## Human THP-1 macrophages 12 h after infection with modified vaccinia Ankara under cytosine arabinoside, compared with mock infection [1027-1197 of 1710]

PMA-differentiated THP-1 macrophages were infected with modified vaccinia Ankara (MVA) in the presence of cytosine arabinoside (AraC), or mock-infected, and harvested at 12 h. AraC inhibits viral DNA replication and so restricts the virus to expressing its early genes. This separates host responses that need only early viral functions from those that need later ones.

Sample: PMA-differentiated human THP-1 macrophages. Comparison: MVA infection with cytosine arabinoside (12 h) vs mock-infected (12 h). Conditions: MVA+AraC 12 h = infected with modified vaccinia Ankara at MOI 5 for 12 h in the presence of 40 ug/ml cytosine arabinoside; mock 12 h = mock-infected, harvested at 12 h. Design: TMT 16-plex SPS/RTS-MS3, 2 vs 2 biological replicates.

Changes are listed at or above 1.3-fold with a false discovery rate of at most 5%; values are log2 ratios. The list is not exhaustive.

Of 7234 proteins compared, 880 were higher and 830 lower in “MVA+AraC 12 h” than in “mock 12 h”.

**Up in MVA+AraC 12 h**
• ACOT9 (Acyl-coenzyme A thioesterase 9, mitochondrial) [Q9Y305] [+0.5, 2/2 agree]
• ACOT11 (Acyl-coenzyme A thioesterase 11) [Q8WXI4] [+0.5, 2/2 agree]
• MRPL30 (Large ribosomal subunit protein uL30m) [Q8TCC3] [+0.5, 2/2 agree]
• AGK (Acylglycerol kinase, mitochondrial) [Q53H12] [+0.5, 2/2 agree]
• NT5DC3 (5'-nucleotidase domain-containing protein 3) [Q86UY8] [+0.5, 2/2 agree]
• PTGR3 (Prostaglandin reductase 3) [Q8N4Q0] [+0.5, 2/2 agree]
• NUP107 (Nuclear pore complex protein Nup107) [P57740] [+0.5, 2/2 agree]
• ATP8B2 (Phospholipid-transporting ATPase ID) [P98198] [+0.5, 2/2 agree]
• MRPS15 (Small ribosomal subunit protein uS15m) [P82914] [+0.5, 2/2 agree]
• NDUFV1 (NADH dehydrogenase [ubiquinone] flavoprotein 1, mitochondrial) [P49821] [+0.5, 2/2 agree]
• POGLUT3 (Protein O-glucosyltransferase 3) [Q7Z4H8] [+0.5, 2/2 agree]
• PLEKHF2 (Pleckstrin homology domain-containing family F member 2) [Q9H8W4] [+0.5, 2/2 agree]
• P4HB (Protein disulfide-isomerase) [P07237] [+0.5, 2/2 agree]
• CHM (Rab proteins geranylgeranyltransferase component A 1) [P24386] [+0.5, 2/2 agree]
• MRPL1 (Large ribosomal subunit protein uL1m) [Q9BYD6] [+0.5, 2/2 agree]
• CPNE7 (Copine-7) [Q9UBL6] [+0.5, 2/2 agree]
• MBD1 (Methyl-CpG-binding domain protein 1) [Q9UIS9] [+0.5, 2/2 agree]
• PDIA4 (Protein disulfide-isomerase A4) [P13667] [+0.5, 2/2 agree]
• ACAD9 (Complex I assembly factor ACAD9, mitochondrial) [Q9H845] [+0.5, 2/2 agree]
• ERLIN1 (Erlin-1) [O75477] [+0.5, 2/2 agree]
• PDIA3 (Protein disulfide-isomerase A3) [P30101] [+0.5, 2/2 agree]
• RECK (Reversion-inducing cysteine-rich protein with Kazal motifs) [O95980] [+0.5, 2/2 agree]
• VDAC3 (Non-selective voltage-gated ion channel VDAC3) [Q9Y277] [+0.5, 2/2 agree]
• ADGRE5 (Adhesion G protein-coupled receptor E5) [P48960] [+0.5, 2/2 agree]
• H2AC6 (Histone H2A type 1-C) [Q93077] [+0.5, 2/2 agree]
• EPHX1 (Epoxide hydrolase 1) [P07099] [+0.5, 2/2 agree]
• CACNA2D1 (Voltage-dependent calcium channel subunit alpha-2/delta-1) [P54289] [+0.5, 2/2 agree]
• WDR11 (WD repeat-containing protein 11) [Q9BZH6] [+0.5, 2/2 agree]
• RAD9A (Cell cycle checkpoint control protein RAD9A) [Q99638] [+0.5, 2/2 agree]
• PDIA5 (Protein disulfide-isomerase A5) [Q14554] [+0.5, 2/2 agree]
• TIMM9 (Mitochondrial import inner membrane translocase subunit Tim9) [Q9Y5J7] [+0.5, 2/2 agree]
• NIPSNAP2 (Protein NipSnap homolog 2) [O75323] [+0.5, 2/2 agree]
• ACOX3 (Peroxisomal acyl-coenzyme A oxidase 3) [O15254] [+0.5, 2/2 agree]
• PMPCA (Mitochondrial-processing peptidase subunit alpha) [Q10713] [+0.5, 2/2 agree]
• DHODH (Dihydroorotate dehydrogenase (quinone), mitochondrial) [Q02127] [+0.5, 2/2 agree]
• HP1BP3 (Heterochromatin protein 1-binding protein 3) [Q5SSJ5] [+0.5, 2/2 agree]
• SARS2 (Serine--tRNA ligase, mitochondrial) [Q9NP81] [+0.5, 2/2 agree]
• DYSF (Dysferlin) [O75923] [+0.5, 2/2 agree]
• MTRFR (Mitochondrial translation release factor in rescue) [Q9H3J6] [+0.5, 2/2 agree]
• DAPP1 (Dual adapter for phosphotyrosine and 3-phosphotyrosine and 3-phosphoinositide) [Q9UN19] [+0.5, 2/2 agree]
• HSPD1 (60 kDa heat shock protein, mitochondrial) [P10809] [+0.5, 2/2 agree]
• FDXR (NADPH:adrenodoxin oxidoreductase, mitochondrial) [P22570] [+0.5, 2/2 agree]
• WDR48 (WD repeat-containing protein 48) [Q8TAF3] [+0.5, 2/2 agree]
• MRPL46 (Large ribosomal subunit protein mL46) [Q9H2W6] [+0.5, 2/2 agree]
• ALDH18A1 (Delta-1-pyrroline-5-carboxylate synthase) [P54886] [+0.5, 2/2 agree]
• IDH2 (Isocitrate dehydrogenase [NADP], mitochondrial) [P48735] [+0.5, 2/2 agree]
• MRPS26 (Small ribosomal subunit protein mS26) [Q9BYN8] [+0.5, 2/2 agree]
• CALR (Calreticulin) [P27797] [+0.5, 2/2 agree]
• TRIM16 (Tripartite motif-containing protein 16) [O95361] [+0.5, 2/2 agree]
• PPA2 (Inorganic pyrophosphatase 2, mitochondrial) [Q9H2U2] [+0.5, 2/2 agree]
• NDUFA10 (NADH dehydrogenase [ubiquinone] 1 alpha subcomplex subunit 10, mitochondrial) [O95299] [+0.5, 2/2 agree]
• FKBP14 (Peptidyl-prolyl cis-trans isomerase FKBP14) [Q9NWM8] [+0.5, 2/2 agree]
• EARS2 (Nondiscriminating glutamyl-tRNA synthetase EARS2, mitochondrial) [Q5JPH6] [+0.5, 2/2 agree]
• MTIF2 (Translation initiation factor IF-2, mitochondrial) [P46199] [+0.5, 2/2 agree]
• PIGT (GPI-anchor transamidase component PIGT) [Q969N2] [+0.5, 2/2 agree]
• MYH14 (Myosin-14) [Q7Z406] [+0.5, 2/2 agree]
• IL1RAP (Interleukin-1 receptor accessory protein) [Q9NPH3] [+0.5, 2/2 agree]
• PPOX (Protoporphyrinogen oxidase) [P50336] [+0.5, 2/2 agree]
• GTPBP6 (Putative GTP-binding protein 6) [O43824] [+0.5, 2/2 agree]
• CLDND1 (Claudin domain-containing protein 1) [Q9NY35] [+0.5, 2/2 agree]
• EMC1 (ER membrane protein complex subunit 1) [Q8N766] [+0.5, 2/2 agree]
• HSD17B4 (Peroxisomal multifunctional enzyme type 2) [P51659] [+0.5, 2/2 agree]
• DNAJC10 (DnaJ homolog subfamily C member 10) [Q8IXB1] [+0.5, 2/2 agree]
• TRIP13 (Pachytene checkpoint protein 2 homolog) [Q15645] [+0.5, 2/2 agree]
• NENF (Neudesin) [Q9UMX5] [+0.5, 2/2 agree]
• MCM4 (DNA replication licensing factor MCM4) [P33991] [+0.5, 2/2 agree]
• MARS2 (Methionine--tRNA ligase, mitochondrial) [Q96GW9] [+0.5, 2/2 agree]
• CNNM4 (Metal transporter CNNM4) [Q6P4Q7] [+0.5, 2/2 agree]
• ATP11B (Phospholipid-transporting ATPase IF) [Q9Y2G3] [+0.5, 2/2 agree]
• ERLIN2 (Erlin-2) [O94905] [+0.5, 2/2 agree]
• HSP90B1 (Endoplasmin) [P14625] [+0.5, 2/2 agree]
• ZMYM3 (Zinc finger MYM-type protein 3) [Q14202] [+0.5, 2/2 agree]
• C8orf82 (UPF0598 protein C8orf82) [Q6P1X6] [+0.5, 2/2 agree]
• GNAI3 (Guanine nucleotide-binding protein G(i) subunit alpha-3) [P08754] [+0.5, 2/2 agree]
• DLD (Dihydrolipoyl dehydrogenase, mitochondrial) [P09622] [+0.5, 2/2 agree]
• DENND2D (DENN domain-containing protein 2D) [Q9H6A0] [+0.5, 2/2 agree]
• ARID2 (AT-rich interactive domain-containing protein 2) [Q68CP9] [+0.5, 2/2 agree]
• ECHS1 (Enoyl-CoA hydratase, mitochondrial) [P30084] [+0.5, 2/2 agree]
• ATP5F1A (ATP synthase F(1) complex subunit alpha, mitochondrial) [P25705] [+0.5, 2/2 agree]
• THOC6 (THO complex subunit 6) [Q86W42] [+0.5, 2/2 agree]
• TXNRD2 (Thioredoxin reductase 2, mitochondrial) [Q9NNW7] [+0.5, 2/2 agree]
• MACROH2A2 (Core histone macro-H2A.2) [Q9P0M6] [+0.5, 2/2 agree]
• CENPL (Centromere protein L) [Q8N0S6] [+0.5, 2/2 agree]
• CPNE8 (Copine-8) [Q86YQ8] [+0.5, 2/2 agree]
• TOR1A (Torsin-1A) [O14656] [+0.5, 2/2 agree]
• HELB (DNA helicase B) [Q8NG08] [+0.5, 2/2 agree]

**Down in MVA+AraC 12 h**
• ANTXR2 (Anthrax toxin receptor 2) [P58335] [-0.5, 2/2 agree]
• HDAC7 (Histone deacetylase 7) [Q8WUI4] [-0.5, 2/2 agree]
• RBM3 (RNA-binding protein 3) [P98179] [-0.5, 2/2 agree]
• ZBTB21 (Zinc finger and BTB domain-containing protein 21) [Q9ULJ3] [-0.5, 2/2 agree]
• C6orf89 (Bombesin receptor-activated protein C6orf89) [Q6UWU4] [-0.5, 2/2 agree]
• PLPP6 (Polyisoprenoid diphosphate/phosphate phosphohydrolase PLPP6) [Q8IY26] [-0.5, 2/2 agree]
• GABARAPL1 (Gamma-aminobutyric acid receptor-associated protein-like 1) [Q9H0R8] [-0.5, 2/2 agree]
• C5orf22 (UPF0489 protein C5orf22) [Q49AR2] [-0.5, 2/2 agree]
• SIN3B (Paired amphipathic helix protein Sin3b) [O75182] [-0.5, 2/2 agree]
• POLR2A (DNA-directed RNA polymerase II subunit RPB1) [P24928] [-0.5, 2/2 agree]
• TNFAIP1 (BTB/POZ domain-containing adapter for CUL3-mediated RhoA degradation protein 2) [Q13829] [-0.5, 2/2 agree]
• SDCCAG8 (Serologically defined colon cancer antigen 8) [Q86SQ7] [-0.5, 2/2 agree]
• NOL12 (Nucleolar protein 12) [Q9UGY1] [-0.5, 2/2 agree]
• SMOX (Spermine oxidase) [Q9NWM0] [-0.5, 2/2 agree]
• GON4L (GON-4-like protein) [Q3T8J9] [-0.5, 2/2 agree]
• CDKAL1 (Threonylcarbamoyladenosine tRNA methylthiotransferase) [Q5VV42] [-0.5, 2/2 agree]
• ST3GAL5 (Lactosylceramide alpha-2,3-sialyltransferase) [Q9UNP4] [-0.5, 2/2 agree]
• SPTY2D1 (Protein SPT2 homolog) [Q68D10] [-0.5, 2/2 agree]
• UTP11 (Probable U3 small nucleolar RNA-associated protein 11) [Q9Y3A2] [-0.5, 2/2 agree]
• TACC2 (Transforming acidic coiled-coil-containing protein 2) [O95359] [-0.5, 2/2 agree]
• HMCES (Abasic site processing protein HMCES) [Q96FZ2] [-0.5, 2/2 agree]
• SAR1A (Small COPII coat GTPase SAR1A) [Q9NR31] [-0.5, 2/2 agree]
• OPTN (Optineurin) [Q96CV9] [-0.5, 2/2 agree]
• GIGYF1 (GRB10-interacting GYF protein 1) [O75420] [-0.5, 2/2 agree]
• GAS2L1 (GAS2-like protein 1) [Q99501] [-0.5, 2/2 agree]
• REXO1 (RNA exonuclease 1 homolog) [Q8N1G1] [-0.5, 2/2 agree]
• GOLIM4 (Golgi integral membrane protein 4) [O00461] [-0.5, 2/2 agree]
• ARF6 (ADP-ribosylation factor 6) [P62330] [-0.5, 2/2 agree]
• FADD (FAS-associated death domain protein) [Q13158] [-0.5, 2/2 agree]
• RWDD2A (RWD domain-containing protein 2A) [Q9UIY3] [-0.5, 2/2 agree]
• STXBP1 (Syntaxin-binding protein 1) [P61764] [-0.5, 2/2 agree]
• CASS4 (Cas scaffolding protein family member 4) [Q9NQ75] [-0.5, 2/2 agree]
• UBXN6 (UBX domain-containing protein 6) [Q9BZV1] [-0.5, 2/2 agree]
• DNAJB5 (DnaJ homolog subfamily B member 5) [O75953] [-0.5, 2/2 agree]
• SNX3 (Sorting nexin-3) [O60493] [-0.5, 2/2 agree]
• MAP7D1 (MAP7 domain-containing protein 1) [Q3KQU3] [-0.5, 2/2 agree]
• RYBP (RING1 and YY1-binding protein) [Q8N488] [-0.5, 2/2 agree]
• UBN1 (Ubinuclein-1) [Q9NPG3] [-0.5, 2/2 agree]
• NCDN (Neurochondrin) [Q9UBB6] [-0.5, 2/2 agree]
• POLDIP3 (Polymerase delta-interacting protein 3) [Q9BY77] [-0.5, 2/2 agree]
• SNCB (Beta-synuclein) [Q16143] [-0.5, 2/2 agree]
• RTN1 (Reticulon-1) [Q16799] [-0.5, 2/2 agree]
• COL6A1 (Collagen alpha-1(VI) chain) [P12109] [-0.5, 2/2 agree]
• JPT1 (Jupiter microtubule associated homolog 1) [Q9UK76] [-0.5, 2/2 agree]
• IKBKE (Inhibitor of nuclear factor kappa-B kinase subunit epsilon) [Q14164] [-0.5, 2/2 agree]
• CEP63 (Centrosomal protein of 63 kDa) [Q96MT8] [-0.5, 2/2 agree]
• NHSL1 (NHS-like protein 1) [Q5SYE7] [-0.5, 2/2 agree]
• KIN (DNA/RNA-binding protein KIN17) [O60870] [-0.5, 2/2 agree]
• ANKRD12 (Ankyrin repeat domain-containing protein 12) [Q6UB98] [-0.5, 2/2 agree]
• MTERF3 (Transcription termination factor 3, mitochondrial) [Q96E29] [-0.5, 2/2 agree]
• KCTD21 (BTB/POZ domain-containing protein KCTD21) [Q4G0X4] [-0.5, 2/2 agree]
• PHF23 (PHD finger protein 23) [Q9BUL5] [-0.5, 2/2 agree]
• SCOC (Short coiled-coil protein) [Q9UIL1] [-0.5, 2/2 agree]
• PTK2 (Focal adhesion kinase 1) [Q05397] [-0.5, 2/2 agree]
• SH3BP2 (SH3 domain-binding protein 2) [P78314] [-0.5, 2/2 agree]
• USF1 (Upstream stimulatory factor 1) [P22415] [-0.5, 2/2 agree]
• LATS1 (Serine/threonine-protein kinase LATS1) [O95835] [-0.5, 2/2 agree]
• SH2B3 (SH2B adapter protein 3) [Q9UQQ2] [-0.5, 2/2 agree]
• BIRC2 (Baculoviral IAP repeat-containing protein 2) [Q13490] [-0.5, 2/2 agree]
• EPPK1 (Epiplakin) [P58107] [-0.5, 2/2 agree]
• GNL2 (Nucleolar GTP-binding protein 2) [Q13823] [-0.5, 2/2 agree]
• SNX19 (Sorting nexin-19) [Q92543] [-0.5, 2/2 agree]
• SCLT1 (Sodium channel and clathrin linker 1) [Q96NL6] [-0.5, 2/2 agree]
• YAP1 (Transcriptional coactivator YAP1) [P46937] [-0.5, 2/2 agree]
• PCGF1 (Polycomb group RING finger protein 1) [Q9BSM1] [-0.5, 2/2 agree]
• ARNT (Aryl hydrocarbon receptor nuclear translocator) [P27540] [-0.5, 2/2 agree]
• PXN (Paxillin) [P49023] [-0.5, 2/2 agree]
• PPP1R11 (E3 ubiquitin-protein ligase PPP1R11) [O60927] [-0.5, 2/2 agree]
• MKNK1 (MAP kinase-interacting serine/threonine-protein kinase 1) [Q9BUB5] [-0.5, 2/2 agree]
• SUN1 (SUN domain-containing protein 1) [O94901] [-0.5, 2/2 agree]
• ARL6IP4 (ADP-ribosylation factor-like protein 6-interacting protein 4) [Q66PJ3] [-0.5, 2/2 agree]
• TACC1 (Transforming acidic coiled-coil-containing protein 1) [O75410] [-0.5, 2/2 agree]
• ODF2 (Outer dense fiber protein 2) [Q5BJF6] [-0.5, 2/2 agree]
• RUNX1 (Runt-related transcription factor 1) [Q01196] [-0.5, 2/2 agree]
• LRP8 (Low-density lipoprotein receptor-related protein 8) [Q14114] [-0.5, 2/2 agree]
• PHF8 (Histone lysine demethylase PHF8) [Q9UPP1] [-0.5, 2/2 agree]
• PPP1R18 (Phostensin) [Q6NYC8] [-0.5, 2/2 agree]
• RNF10 (E3 ubiquitin-protein ligase RNF10) [Q8N5U6] [-0.5, 2/2 agree]
• POLE3 (DNA polymerase epsilon subunit 3) [Q9NRF9] [-0.5, 2/2 agree]
• CIC (Protein capicua homolog) [Q96RK0] [-0.5, 2/2 agree]
• RNF11 (RING finger protein 11) [Q9Y3C5] [-0.5, 2/2 agree]
• FCF1 (rRNA-processing protein FCF1 homolog) [Q9Y324] [-0.5, 2/2 agree]
• ARF1 (ADP-ribosylation factor 1) [P84077] [-0.5, 2/2 agree]
• TOLLIP (Toll-interacting protein) [Q9H0E2] [-0.5, 2/2 agree]
• COP1 (E3 ubiquitin-protein ligase COP1) [Q8NHY2] [-0.5, 2/2 agree]